## GOLGA2 – Golgin A2, Bos taurus

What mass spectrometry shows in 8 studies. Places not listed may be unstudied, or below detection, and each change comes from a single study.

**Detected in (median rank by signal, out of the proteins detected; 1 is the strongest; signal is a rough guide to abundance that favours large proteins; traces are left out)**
- testis	no. 630 of 4400 (1 study)
- arcuate nucleus	no. 930 of 4300 (1 study)
- anterior pituitary	no. 1100 of 3800 (1 study)
- 4-6 cell embryo	no. 1000 of 1600 (1 study)
- blastocyst	no. 1100 of 2000 (1 study)
- kidney	no. 1900 of 5200 (1 study)
- MDBK cells	no. 1500 of 3100 (1 study)
- granulosa cells	no. 1800 of 4100 (1 study)
- MDBK cells (Bos taurus with Caprine alphaherpesvirus 1)	no. 1600 of 3100 (1 study)
- myoblasts	no. 2700 of 4800 (1 study)